OsI_26583 (Tubulin alpha chain), Oryza sativa [A2YMX5]

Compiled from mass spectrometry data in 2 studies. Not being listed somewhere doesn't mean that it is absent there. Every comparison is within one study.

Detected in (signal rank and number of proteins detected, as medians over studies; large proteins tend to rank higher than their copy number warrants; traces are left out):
* leaf; rank 4000 of 10000 (1 study)

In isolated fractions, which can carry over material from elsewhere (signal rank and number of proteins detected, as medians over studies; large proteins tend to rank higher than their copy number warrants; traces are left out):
* etiolated seedling, plasma membrane; rank 12 of 1500 (1 study)
* leaf sheath, plasma membrane; rank 120 of 1900 (1 study)
* leaf, plasma membrane; rank 170 of 2000 (1 study)